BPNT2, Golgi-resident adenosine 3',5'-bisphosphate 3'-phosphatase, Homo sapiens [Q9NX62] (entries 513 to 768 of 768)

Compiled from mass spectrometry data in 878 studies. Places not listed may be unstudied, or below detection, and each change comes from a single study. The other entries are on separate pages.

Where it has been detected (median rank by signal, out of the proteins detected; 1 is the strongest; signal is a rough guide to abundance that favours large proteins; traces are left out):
* SD-1 cells: #3600 of 5700 (1 study)
* U1 cells (Homo sapiens with Human immunodeficiency virus 1): #3900 of 6400 (1 study)
* patient-derived tumoroids: #3900 of 6600 (1 study)
* MEG-01 cells: #4100 of 7300 (2 studies, 3700 to 4500)
* pancreatic stroma: #3500 of 5300 (1 study)
* MD55A3 cells: #4300 of 7700 (1 study)
* HEL cells: #3600 of 5500 (1 study)
* iPSC-derived dopaminergic neurons: #4600 of 8800 (1 study)
* OVCAR-8 cells: #3900 of 6300 (2 studies)
* VL-17A cells: #3800 of 6100 (1 study)
* anterior lens capsule: #3600 of 5500 (1 study)
* cardiac organoids: #4000 of 6600 (1 study)
* Mono-Mac-6 cells: #3900 of 6000 (1 study)
* peripheral blood leukemia cells: #3700 of 5600 (3 studies, 3600 to 3800)
* PSN1 cells: #4700 of 8900 (1 study)
* hippocampus: #3700 of 5300 (1 study)
* jejunal mucosa: #4100 of 6400 (1 study)
* SK-N-BE(2) cells (Homo sapiens with Human alphaherpesvirus 3): #3800 of 5600 (1 study)
* leukemic stem/progenitor cells: #4500 of 7800 (1 study)
* pancreatic cancer cells: #4100 of 6300 (3 studies, 1900 to 4100)
* choroid plexus organoids: #4100 of 6300 (1 study)
* vertebra: #3900 of 5700 (1 study)
* jejunal enterocytes: #4100 of 6200 (1 study)
* medulloblastoma tumor: #4700 of 8300 (1 study)
* skin tumor: #4200 of 6500 (1 study)
* RC-K8 cells: #4700 of 7800 (1 study)
* CD8+ CAR-T cells: #4200 of 6400 (1 study)
* RCC4 cells: #4300 of 6300 (1 study)
* medulloblastoma: #4700 of 7700 (2 studies, 4600 to 4800)
* H460 cells: #4500 of 6500 (1 study)
* mobilized peripheral blood CD34+ cells: #5200 of 8300 (1 study)
* HMy2.C1R cells: #5200 of 7700 (1 study)
* Flp-In T-REx 293 cells: #5800 of 8300 (1 study)

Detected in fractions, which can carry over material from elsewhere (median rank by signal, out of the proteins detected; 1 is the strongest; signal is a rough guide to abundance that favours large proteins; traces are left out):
* HEK293T cells, REEP5-positive ER membrane vesicles: #230 of 3700 (1 study)
* cerebrospinal fluid, bead-enriched fraction: #130 of 880 (1 study)
* SHEP21N cells, membranes: #280 of 3200 (1 study)
* adipocytes, extracellular vesicles: #170 of 920 (1 study)
* ARPE-19 cells, late endosomes: #300 of 2400 (1 study)
* A549 cells, early endosomes (Homo sapiens with Influenza A virus): #530 of 7400 (1 study)
* cerebrospinal fluid, extracellular vesicles: #260 of 1300 (1 study)
* ARPE-19 cells, early endosomes: #370 of 2600 (1 study)
* HEK293T cells, SEC61b-positive ER membrane vesicles: #300 of 1700 (1 study)
* IMR-5 cells, plasma membrane: #500 of 4500 (1 study)
* NLF cells, plasma membrane: #570 of 4300 (1 study)
* SK-N-AS cells, plasma membrane: #580 of 4400 (1 study)
* glioblastoma cells, mitochondria-associated membranes: #760 of 7500 (1 study)
* fibroblasts, organelles: #750 of 6700 (1 study)
* metastatic melanoma tissue, extracellular vesicles: #740 of 6000 (1 study)
* PNT2 cells, membranes: #540 of 3000 (1 study)
* NB-EBC1 cells, plasma membrane: #690 of 5000 (1 study)
* HEK293 cells, mitochondria: #860 of 7000 (2 studies, 500 to 1200)
* fibroblasts, organelles (Homo sapiens with Murine respirovirus): #850 of 6700 (1 study)
* HEK293T cells, microsomes: #840 of 6400 (1 study)
* WI-26 fibroblasts, culture medium: #470 of 2000 (1 study)
* rhabdomyosarcoma cells, membranes: #710 of 4500 (1 study)
* SK-N-BE(2)-C cells, plasma membrane: #750 of 4900 (1 study)
* A549 cells, late endosomes (Homo sapiens with Influenza A virus): #920 of 7200 (1 study)
* K562 cells, lysosomes: #680 of 3700 (1 study)
* MRC-5 cells, membranes: #630 of 2800 (1 study)
* SK-BR-3 cells, membranes: #610 of 2500 (1 study)
* NGP cells, plasma membrane: #930 of 5500 (1 study)
* IMR-90 cells, soluble fraction: #1100 of 7100 (1 study)
* virions (Zaire ebolavirus with Homo sapiens): #760 of 3300 (1 study)
* U2OS cells, mitochondria: #620 of 2100 (1 study)
* HEK293T cells, lysosomes: #680 of 2600 (1 study)
* Caco-2 cells, membranes: #690 of 2600 (1 study)
* fibroblasts, mitochondria: #690 of 2300 (1 study)
* SH-SY5Y cells, plasma membrane: #970 of 4600 (1 study)
* myoblasts, membranes: #800 of 3000 (1 study)
* P493-6 cells, membranes: #780 of 2700 (1 study)
* Kelly cells, plasma membrane: #860 of 3400 (1 study)
* AMO-1 cells, cell surface: #920 of 3400 (1 study)
* NBL-S cells, plasma membrane: #1100 of 4800 (1 study)
* Huh7 cells, cytoplasm: #1300 of 5700 (1 study)
* neuroblastoma xenograft, plasma membrane: #1100 of 4300 (1 study)
* PC-3 cells, membranes: #1200 of 4600 (1 study)
* engineered vascular tissue, soluble extract: #1600 of 8100 (1 study)
* vascular smooth muscle cells, extracellular vesicles: #1100 of 3900 (1 study)
* HBEC34-KT cells, culture medium: #1400 of 5000 (1 study)
* engineered vascular tissue, ECM-enriched extract (guanidine): #2000 of 7800 (1 study)
* IMR-90 cells, insoluble fraction: #1900 of 7300 (1 study)

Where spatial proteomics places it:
* Golgi apparatus: U2OS cells, MRC-5 cells, fibroblasts, THP-1 cells, iNeurons
* golgi apparatus: Flp-In 293 cells, U2OS cells, liver, HEK293 cells, SGBS adipocytes, THP-1 cells

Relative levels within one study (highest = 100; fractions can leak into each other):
* thyroid cancer cells 100, central nervous system cancer cell lines 77, upper aerodigestive tract cancer cell lines 69, endometrium cancer cell lines 68, down to haematopoietic and lymphoid cancer cell lines 37
* BT-549 cells 100, HCC1569 cells 78, SK-BR-3 cells 75, HCC1187 cells 70, down to MCF7 cells 52
* foreskin fibroblasts 100, embryoid bodies 37, induced pluripotent stem cells 34
* foreskin fibroblasts 100, embryoid bodies 52, embryonic stem cells 49
* foreskin fibroblasts 100, embryoid bodies 52, embryonic stem cells 48
* MOLM-13 cells 100, KG-1 cells 87, SIG-M5 cells 86, U-937 cells 83, down to Mono-Mac-6 cells 32
* RPMI-7951 cells 100, SH-4 cells 93, G-361 cells 89, A375 cells 79, down to SK-MEL-1 cells 40
* TT cells 100, KYSE-270 cells 47, COR-L24 cells 37, SU.86.86 cells 36
* iPSC-derived endothelial cells 100, HUVEC 55, induced pluripotent stem cells 24
* adipocytes 100, white adipose tissue 58, stromal vascular fraction 36
* RPE1 cells 100, U2OS cells 48, HCT116 cells 48, HEK293T cells 38
* SNU-182 cells 100, Huh7 cells 97, HuH-6 cells 96, PH5CH hepatocytes 80, down to HLF cells 22
* LPS141 cells 100, NCI-H1975 cells 51, SK-MEL-147 cells 50, A431 cells 44, down to K562 cells 17
* HPAC cells 100, Panc 10.05 cells 55, SW1990 cells 49, MIA PaCa-2 cells 45, down to AsPC-1 cells 9
* PH5CM-LTb1 cells 100, SNU-182 cells 87, Huh7 cells 85, Huh-6 cells 83, down to HLF cells 19
* GIN28 cells 100, astrocytes 61, GIN8 cells 51, GIN31 cells 30
* SK-OV-3 cells 100, KURAMOCHI cells 99, NIH:OVCAR-3 cells 97, JHOC-5 cells 94, down to OVSAHO cells 47
* MOLM-16 cells 100, NOMO-1 cells 91, K562 cells 23
* BT-549 cells 100, MCF10A cells 72, MDA-MB-231 cells 4
* fractions of HEK293T cells: REEP5-positive ER membrane vesicles 100, microsomes 24, whole 8
* fractions of HEK293T cells: SEC61b-positive ER membrane vesicles 100, microsomes 54, whole 20
* fractions of MDA-MB-231 cells: motile vesicles 100, large extracellular vesicles 50, blebbisomes 33, small extracellular vesicles 18

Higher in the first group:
* primary B cells isolated from human peripheral blood and cultured; EBV infection (2 days) vs uninfected: 1.7-fold (n=3)
* primary B cells isolated from human peripheral blood and cultured; EBV infection (4 days) vs uninfected: 2-fold (n=3)
* primary B cells isolated from human peripheral blood and cultured; EBV infection (7 days) vs uninfected: 1.5-fold (n=3)
* primary B cells isolated from human peripheral blood and cultured; EBV infection (14 days) vs uninfected: 1.5-fold (n=3)
* primary B cells isolated from human peripheral blood and cultured; EBV infection (28 days) vs uninfected: 1.7-fold (n=3)
* human bone marrow-derived mesenchymal stromal cells expanded in culture; adipogenic differentiation (14 days) vs undifferentiated: 2.3-fold (n=5)
* human C3A hepatocellular carcinoma cells; 3D culture vs 2D culture: 2.4-fold (n=3)
* brain microvessels isolated from post-mortem human cortex; development group (neonates and infants) vs children and adults: 2-fold (n=10)
* human cerebral organoids derived from stem cells; day 43 vs day 0 of differentiation: 1.4-fold (n=4)
* human cerebral organoids derived from stem cells; day 70 vs day 0 of differentiation: 1.4-fold (n=4)
* human cerebral organoids derived from stem cells; day 120 vs day 0 of differentiation: 1.5-fold (n=4)
* differentiated epithelial cells of human colon organoids grown in vitro vs stem cells of human colon organoids grown in vitro; differentiated cells vs stem cells: 1.6-fold (n=3)
* 10-week cortical organoids differentiated from human induced pluripotent stem cells vs human induced pluripotent stem cells (UCLiOO017-A-1 line); cortical organoids (IDMA medium) vs undifferentiated iPSCs: 1.8-fold (n=3)
* cultured human cells; STM METTL3 inhibitor vs DMSO: 1.4-fold (n=4)
* adipocytes differentiated in culture from stromal vascular fraction cells of human subcutaneous adipose tissue; rosiglitazone vs solvent control: 2.5-fold (n=7)
* human HEK293T cells; NDUFAF1 knockout vs wild type: 1.7-fold (n=3)
* human HEK293T cells; NDUFAF4 knockout vs wild type: 1.8-fold (n=3)
* human HEK293T cells; NDUFB3 knockout vs wild type: 1.6-fold (n=3)
* human HEK293T cells; MG132 vs DMSO in complete medium: 2.2-fold (n=4)
* human HEK293T cells; MG132 vs DMSO in cysteine-free medium: 2.6-fold (n=4)
* human HEK293T cells; MARCHF6 knockout vs non-targeting control: 1.4-fold (n=3)
* human Hep3B hepatoma cells with endogenous PNPLA3 (HiBiT-tagged); PNPLA3-I148M vs wild-type PNPLA3: 1.4-fold (n=8)
* human Hep3B hepatoma cells with endogenous PNPLA3 (HiBiT-tagged); PNPLA3-I148M vs wild-type PNPLA3, both treated with oleic acid for 16 h: 1.5-fold (n=8)
* human HFFF-TERT fibroblasts, cell-surface glycoprotein enrichment; vaccinia virus infection (18 h) vs mock: 4.8-fold (n=2)
* cell surface of human HF-TERT fibroblasts infected with HCMV for 72 h; HCMV lacking UL148 vs wild-type HCMV: 1.7-fold (n=2)
* cell surface of human HF-TERT fibroblasts infected with HCMV for 72 h; HCMV lacking UL148 and UL148D vs wild-type HCMV: 1.9-fold (n=2)
* human HMC3 microglial cells; Torin2 (24 h) vs DMSO: 1.6-fold (n=3)
* human hiPSC-derived Ngn2-induced neurons vs human hiPSCs; Ngn2-induced neurons (18 days) vs hiPSCs: 2.1-fold (n=2)
* H9 human embryonic stem cells differentiating into induced neurons by NGN2 induction; day 1 vs day 0 of neuronal differentiation: 1.4-fold (n=2)
* H9 human embryonic stem cells differentiating into induced neurons by NGN2 induction; day 2 vs day 0 of neuronal differentiation: 1.5-fold (n=2)
* H9 human embryonic stem cells differentiating into induced neurons by NGN2 induction; day 4 vs day 0 of neuronal differentiation: 1.8-fold (n=2)
* H9 human embryonic stem cells differentiating into induced neurons by NGN2 induction; day 6 vs day 0 of neuronal differentiation: 2.1-fold (n=2); this study has 4 more such comparisons
* human H9 embryonic stem cell-derived induced neurons at day 20 of differentiation; ATG12 knockout vs wild type: 2-fold (n=4)
* small extracellular vesicles from the supernatant of human iPSC-derived astrocytes; JC polyomavirus infection (day 21) vs mock infection: 3.2-fold (n=4)
* small extracellular vesicles from the supernatant of human iPSC-derived astrocytes; JC polyomavirus infection (day 28) vs mock infection: 3.6-fold (n=4)
* human iPSC-derived endothelial cells vs human induced pluripotent stem cells; iPSC-derived endothelial cells (day 21) vs undifferentiated iPSCs: 4.2-fold (n=3)
* human induced pluripotent stem cells differentiated into keratinocytes in culture; day 17 of differentiation vs day 0: 2.1-fold (n=5)
* human KOLF2.1J iPSCs differentiated into neurons in culture; day 3 of neuronal differentiation vs undifferentiated iPSCs: 2-fold (n=5)
* human KOLF2.1J iPSCs differentiated into neurons in culture; day 7 of neuronal differentiation vs undifferentiated iPSCs: 1.9-fold (n=5)
* human KOLF2.1J iPSCs differentiated into neurons in culture; day 10 of neuronal differentiation vs undifferentiated iPSCs: 1.9-fold (n=5)
* human KOLF2.1J iPSCs differentiated into neurons in culture; day 14 of neuronal differentiation vs undifferentiated iPSCs: 1.9-fold (n=5)
* human KOLF2.1J iPSCs differentiated into neurons in culture; day 21 of neuronal differentiation vs undifferentiated iPSCs: 1.9-fold (n=5)
* human NGN3-inducible iPSC-derived neurons (NGN3m line) differentiated in culture; day 3 vs day 0 of doxycycline-induced NGN3 differentiation: 1.7-fold (n=3)
* human NGN3-inducible iPSC-derived neurons (NGN3m line) differentiated in culture; day 5 vs day 0 of doxycycline-induced NGN3 differentiation: 1.6-fold (n=3)
* human Ff-I01 iPSCs differentiated into hepatocyte-like cells in 2D culture; day 4 of differentiation vs day 0 iPSCs: 2.2-fold (n=2)
* human Ff-I01 iPSCs differentiated into hepatocyte-like cells in 2D culture; day 7 of differentiation vs day 0 iPSCs: 2.9-fold (n=3)
* human Ff-I01 iPSCs differentiated into hepatocyte-like cells in 2D culture; day 9 of differentiation vs day 0 iPSCs: 8.9-fold (n=3)
* human Ff-I01 iPSCs differentiated into hepatocyte-like cells in 2D culture; day 11 of differentiation vs day 0 iPSCs: 17-fold (n=3); this study has 3 more such comparisons
* human K029A melanoma cells; chronic BRAF-inhibitor resistant vs parental, both DMSO-treated: 1.8-fold (n=3)
* human K562 leukemia cells; CDS2 knockout vs control sgRNA: 1.6-fold (n=4)
* lysosomes isolated by Lyso-IP from human K562 CRISPRi cells (total lysosomal extract); ATP6V1E1 knockdown vs non-targeting control: 1.6-fold (n=3)
* immortalized human KM155C25 skeletal muscle satellite cells; differentiation day 4 (96 h) vs proliferating myoblasts (day -1): 1.4-fold (n=3)
* liver tissue from patients with hepatocellular carcinoma; hepatocellular carcinoma tumor vs adjacent non-tumor tissue: 3.2-fold (n=124)
* immune cell-depleted cell pellets (tumor, hepatocyte and stromal cells) from liver tissue of patients with hepatocellular carcinoma; hepatocellular carcinoma tumor vs adjacent non-tumorous liver: 3.6-fold (n=29)
* human LNCaP prostate cancer cells vs human RWPE-1 benign prostate epithelial cells; LNCaP prostate cancer cells vs benign RWPE-1 cells, both in MEM: 2.8-fold (n=3)
* membrane proteins from human lung adenocarcinoma cell lines; CL1-5 cell line vs CL1-0 cell line: 8.7-fold (n=3)
* human MCF10A cells; TGF-β1 (10 days) vs untreated: 1.5-fold (n=2)
* human MCF-7 breast cancer cells; FGF2 (24 h) vs control: 1.8-fold (n=3)
* human MCF-7 breast cancer cells; FGF4 (24 h) vs control: 1.6-fold (n=3)
* human MCF7 breast cancer cells; tamoxifen-resistant (TAMR) vs parental, both serum-starved and unstimulated: 1.7-fold (n=3)
* human MDA-MB-231 triple-negative breast cancer cells; radioresistant vs parental (radiosensitive): 1.8-fold (n=3)
* human MO3.13 oligodendroglial cell line; PMA vs untreated: 1.6-fold (n=3)
* primary human myotubes differentiated in culture from skeletal muscle myoblasts in serum-free medium; IGF1 supplementation vs none, day 3 of differentiation: 1.6-fold (n=4)
* human OCI-Ly8 diffuse large B cell lymphoma cells; DOT1L inhibitor plus EZH2 inhibitor vs DMSO: 1.6-fold (n=4)
* human pancreatic ductal adenocarcinoma cells; JWJ-01-306 (5 days) vs DMSO: 2.1-fold (n=3)
* human pancreatic ductal adenocarcinoma cells; sotorasib plus JWJ-01-306 vs sotorasib alone (5 days): 2.1-fold (n=3)
* human PaTu-8988T pancreatic cancer cells; 5 uM brequinar (24 h) vs DMSO: 1.4-fold (n=3)
* human ReNcell neural stem cells differentiated into neurons; day 18 vs day 0 of neuronal induction, 3D culture: 1.3-fold (n=2)
* human RKO colon carcinoma cells; vemurafenib-resistant vs vemurafenib-sensitive parental cells: 1.6-fold (n=7)
* in vitro differentiated human SGBS adipocytes; rosiglitazone vs DMSO (4 days): 1.5-fold (n=4)
* in vitro differentiated human SGBS adipocytes; rosiglitazone vs DMSO (8 days): 1.6-fold (n=3)
* in vitro differentiated human SGBS adipocytes; 10 µM TBBPS vs DMSO (8 days): 1.5-fold (n=4)
* human SH-SY5Y neuroblastoma cells; retinoic acid in 10% FBS for 6 days vs undifferentiated: 1.8-fold (n=3)
* human SW1222 colorectal cancer cells; hypoxia vs normoxia, both at pH 7.4: 2.2-fold (n=3)
* human U-2 OS osteosarcoma cells; CPSF6 knockdown vs non-silencing control, both at 39 °C: 1.8-fold (n=4)
* human WERI-RB1 retinoblastoma cells; etoposide-resistant WERI-ETOR vs parental WERI-RB1: 1.7-fold (n=5)

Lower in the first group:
* human A1847 ovarian cancer cells; dBET6-resistant vs parental: 1.9-fold (n=4)
* human A1847 ovarian cancer cells; thalidomide-degrader-resistant vs parental: 1.6-fold (n=4)
* human A549 lung carcinoma cells; PRDX6 knockdown vs control siRNA: 1.8-fold (n=3)
* human A549 lung carcinoma cells; PRDX6 knockdown vs control siRNA, both with 4 Gy ionizing radiation: 2.4-fold (n=3)
* albumin-depleted amniotic fluid from pregnant women; about 31-33 weeks vs about 20 weeks of gestation: 1.4-fold (n=7)
* differentiated polarized monolayers of human ARPE-19 cells; LPS (24 h) vs untreated: 1.5-fold (n=3)
* human Calu-3 cells; SARS-CoV-2 infection (24 h) vs mock: 1.5-fold (n=3)
* cerebrospinal fluid from human patients; subarachnoid hemorrhage vs control: 1.7-fold (n=4)
* human foreskin fibroblasts (HFF); 10 uM niclosamide vs DMSO: 2.1-fold (n=3, technical repeats)
* human gingival fibroblasts cultured in vitro; HSV-1 infection 36 h vs 0 h: 1.7-fold (n=3)
* human gingival fibroblasts cultured in vitro; HSV-1 infection 72 h vs 0 h: 1.5-fold (n=3)
* patient-derived GNS166 glioma stem cells; 5 µM DDI199 (48 h) vs untreated: 5.6-fold (n=3)
* patient-derived GNS166 glioma stem cells cultured as adherent neural stem cell cultures; 5 µM FRB44 vs untreated: 1.8-fold (n=4)
* patient-derived GNS166 glioma stem cells cultured as adherent neural stem cell cultures; 5 µM FRB56 vs untreated: 1.8-fold (n=4)
* human H460 lung cancer cells; TM9SF2 knockdown vs non-targeting shRNA control: 2.1-fold (n=3)
* human HEK293 wild-type cells; hypoxia (1% O2, 1 week) vs normoxia (21% O2): 1.5-fold (n=3)
* hepatic progenitor cells (day 9 of differentiation) derived from human embryonic stem cells; HNF4A DNA-binding domain deletion vs wild type, at day 9: 1.7-fold (n=4)
* human HT-29 colorectal adenocarcinoma cells; 25 µM mitragynine (24 h) vs DMSO vehicle: 1.6-fold (n=5)
* human Huh7 hepatoma cells; SARS-CoV infection (24 h) vs mock: 1.4-fold (n=3)
* human Huh7 hepatoma cells; SARS-CoV infection (48 h) vs mock: 1.4-fold (n=3)
* human induced pluripotent stem cells 201B7 vs human dermal fibroblasts HDF1388 in culture; iPSC 201B7 vs parental dermal fibroblasts: 2-fold (n=3)
* kidney organoids differentiated from human induced pluripotent stem cells; day 34 vs day 22 of differentiation: 1.8-fold (n=3)
* immortalized human KM155C25 skeletal muscle satellite cells; differentiation day 1 (24 h) vs proliferating myoblasts (day -1): 1.5-fold (n=3)
* fresh-frozen tumour tissue from patients with liver or bile duct cancers; hepatocellular carcinoma vs intrahepatic cholangiocarcinoma on normal liver: 2.9-fold (n=6)
* human MCF-7 breast cancer cells FACS-sorted from 3D spheroids; co-culture with neural progenitor cells vs spheroids alone: 1.3-fold (n=4)
* human MDA-MB-231 breast cancer cells; CD44 siRNA knockdown vs control: 1.4-fold (n=3)
* serum-free culture medium of human MDA-MB-231 breast cancer cells; palbociclib (7 days) vs DMSO: 1.4-fold (n=3)
* human MDA-MB-231 breast cancer cells vs human MCF-10A breast epithelial cells; MDA-MB-231 triple-negative breast cancer cells vs non-tumorigenic MCF-10A cells: 9.9-fold (n=9)
* human MM1.S multiple myeloma cells; dexamethasone plus spironolactone 10 µM vs solvent control: 3.2-fold (n=4)
* human primary myoblasts from quadriceps muscle; Zika virus Pf13 (48 h) vs mock-infected: quantified only in Mock 48 h (n=3)
* formalin-fixed paraffin-embedded pancreas tissue from people; pancreatoblastoma vs normal: 1.7-fold (n=9)
* formalin-fixed paraffin-embedded pancreas tissue from people; pancreatic ductal adenocarcinoma vs normal: 1.7-fold (n=9)
* human PC3 prostate cancer cells vs human RWPE-1 benign prostate epithelial cells; PC3 prostate cancer cells vs benign RWPE-1 cells, both in MEM: 1.7-fold (n=3)
* human PC-3 prostate cancer cells; β-boswellic acid (50 µM, 48 h) vs untreated: 1.5-fold (n=3)
* human RC-K8 lymphoma cell clones; ZNF217 knockout vs wild type: 1.9-fold (n=4)
* human RD embryonal rhabdomyosarcoma cells; STAU1 knockdown vs control: 1.7-fold (n=3)
* human SK-MEL-2 melanoma cells; CDS2 knockout vs control sgRNA: 1.7-fold (n=4)
* human U251 glioblastoma cells under continuous temozolomide treatment; temozolomide for 3 days vs untreated: 1.6-fold (n=5)
* human U-2 OS osteosarcoma cells; 39 °C vs 37 °C in non-silencing control cells: 1.5-fold (n=4)
* human U937 promonocytic cells; prostratin vs untreated: 1.3-fold (n=3)
* human WI-38 fibroblast cells; aging vs control: 1.7-fold

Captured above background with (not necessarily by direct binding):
* anti-HA pull-downs from human A375 melanoma cells; HA-EDEM2 pull-down vs empty vector pull-down: 7.6-fold (n=3)
* neutravidin pull-downs of clicked probe-labeled proteins from human epithelial cancer cells; x-alk-TA probe with UV vs without UV: 5.3-fold (n=4)
* lysosome immunoprecipitates (LysoIP, HA-tagged) from patient-derived glioblastoma stem-like cells vs FLAG-tag control immunoprecipitates from patient-derived glioblastoma stem-like cells; HA lysosome IP vs FLAG control IP, both DMSO-treated: 7.2-fold (n=4)
* lysosome immunoprecipitations from human 293T cells expressing tagged TMEM192; TMEM192-3xHA vs TMEM192-2xFLAG IP, in parental cells: 5.3-fold (n=4)
* lysosome immunoprecipitations from human 293T cells expressing tagged TMEM192; TMEM192-3xHA vs TMEM192-2xFLAG IP, in TECPR2 mutant cells: 2.8-fold (n=4)
* streptavidin pull-downs of biotinylated proteins from human HEK293T cells transiently expressing APEX2 fusion proteins; GPER1-APEX2 proximity labelling vs APEX2-NES control: quantified only in GPER1-APEX2 (n=3)
* streptavidin pull-downs of biotinylated proteins from human HEK293T cells transiently expressing APEX2 fusion proteins; GPER1-APEX2 with estradiol vs APEX2-NES control: quantified only in GPER1-APEX2 + E2 (n=3)
* streptavidin pull-downs of newly synthesized extracellular matrix proteins from human NCI-H358 lung carcinoma cells grown in decellularized rat lung scaffolds; Ac4GalNAz-labelled pull-down vs vehicle (DMSO) pull-down: quantified only in scaffold Ac4GalNAz (n=3)
* anti-HA pull-downs from human SH-SY5Y neuroblastoma cell lysates; HA-Ub-PA probe pull-down vs no-probe control: quantified only in probe, DMSO (n=2)
* biotin-azide Neutravidin pull-downs of photo-crosslinked probe-labelled proteins from human SJSA-1 cells; OP-1 probe (10 µM) vs null probe (20 µM): quantified only in OP-1 probe (n=4)

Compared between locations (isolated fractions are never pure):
* Homo sapiens A549 cells; late vs early endosomes, infected without amphotericin B: 1.7-fold lower (n=3)
* Homo sapiens; primary adipocytes vs stromal vascular fraction: 2.8-fold higher (n=7)
* Homo sapiens; cancer-associated fibroblasts vs cancer cell lines: 1.9-fold higher (n=3)
* Homo sapiens CD4+ T cells; membrane/organelle fraction vs cytosol, resting cells: 2.7-fold higher (n=3)
* Homo sapiens; fibroblasts vs embryonic stem cells: 2.8-fold higher (n=3)
* Homo sapiens; fibroblasts vs iPSCs: 2.9-fold higher (n=3)
* Homo sapiens; foreskin fibroblasts vs H9 embryonic stem cells: 2-fold higher (n=3)
* Homo sapiens; foreskin fibroblasts vs HS980 embryonic stem cells: 2.1-fold higher (n=3)
* Homo sapiens foreskin fibroblasts; nuclear vs cytoplasmic fraction, mock-infected: 1.8-fold lower (n=3)
* Homo sapiens; immortalized HCMEC/D3 cells vs primary HBMVEC: 1.6-fold lower (n=3)
* human HEK293T cells expressing cleavable epitope-tagged REEP5; microsomes vs cell lysate: 2.9-fold higher (n=3)
* human HEK293T cells expressing cleavable epitope-tagged SEC61b; microsomes vs cell lysate: 2.3-fold higher (n=3)
* Homo sapiens; HLE cells vs PH5CH hepatocytes: 2.7-fold lower (n=3)
* Homo sapiens; HUVECs vs iPSCs: 2.3-fold higher (n=3)
* Homo sapiens; KURAMOCHI vs OVSAHO cells: 2.1-fold higher (n=6)
* extracellular vesicles from human MDA-MB-231 breast cancer cells; MoVes vs small EVs: 5.7-fold higher (n=3)
* Homo sapiens; PC3 vs 22RV1 cells, both vehicle controls in full medium: 2.1-fold lower (n=2)
* Homo sapiens; RKO cells vs iPSCs: 1.5-fold higher (n=3)
* Homo sapiens; skull vs pelvis: 1.8-fold higher (n=15)
* Homo sapiens; skull vs vertebra: 1.6-fold higher (n=15)
* Homo sapiens; whole adipose tissue vs stromal vascular fraction: 1.6-fold higher (n=7)

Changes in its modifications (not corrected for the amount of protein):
* K235 acetylation (Q9NX62): human HAP1 cells; HDAC3 knockout with catalytically inactive HDAC3 vs wild type: 1.4-fold lower (n=3)
* S87 phosphorylation (Q9NX62): human retinal pigment epithelial cells; USP7 inhibitor (2 h) vs untreated: 1.4-fold lower (n=3)
* Y295 phosphotyrosine (Q9NX62): orthotopic xenograft tumours of human HPAF-II pancreatic cancer cells in NSG mice; ETC-159 (56 h) vs vehicle: 1.9-fold lower (n=5)